# Bos taurus EIF3L Eukaryotic translation initiation factor 3 subunit L [Q3ZCK1]

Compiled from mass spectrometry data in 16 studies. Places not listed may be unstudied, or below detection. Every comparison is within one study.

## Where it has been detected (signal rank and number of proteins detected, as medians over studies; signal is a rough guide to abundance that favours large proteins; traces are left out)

rumen epithelium [#360 of 3000 (1 study)]
blastocyst [#340 of 2200 (2 studies, 300 to 370)]
arcuate nucleus [#630 of 4300 (1 study)]
submandibular gland [#570 of 3100 (1 study)]
MDBK cells [#650 of 3100 (1 study)]
MDBK cells (Bos taurus with Caprine alphaherpesvirus 1) [#650 of 3100 (1 study)]
myoblasts [#860 of 4800 (1 study)]
granulosa cells [#860 of 4100 (1 study)]
anterior pituitary [#840 of 3800 (1 study)]
kidney [#1000 of 5200 (1 study)]
corpus luteum [#690 of 1700 (1 study)]
testis [#1400 of 4400 (1 study)]
8-12 cell embryo [#1100 of 1600 (1 study)]
cumulus cells [#1300 of 2100 (1 study)]

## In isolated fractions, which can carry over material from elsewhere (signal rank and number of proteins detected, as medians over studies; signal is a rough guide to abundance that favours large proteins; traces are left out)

BL20 cells, extracellular vesicles (Bos taurus with Theileria annulata) [#170 of 810 (1 study)]
lens cortex, insoluble fraction [#350 of 1200 (1 study)]

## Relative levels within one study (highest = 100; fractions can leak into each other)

blastocyst 100, 8-12 cell embryo 15, 4-6 cell embryo 14

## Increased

pools of 4 in vivo-developed embryos from Holstein donor cows; blastocyst vs 8-12 cell stage: 11x (n=4)

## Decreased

corpus luteum of German Fleckvieh dairy cows; estrous cycle day 8-12 vs day 5-7: 3.1x (n=8)
primary bovine myoblast lines derived from skeletal muscle and expanded in culture; conventional differentiation medium vs undifferentiated myoblasts in myoblast medium: 1.5x (n=2)

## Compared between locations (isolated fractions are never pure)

insoluble fraction of lens cortex fiber cells from bovine lenses; outer cortex region 2 vs inner cortex: 3.3x higher (n=4)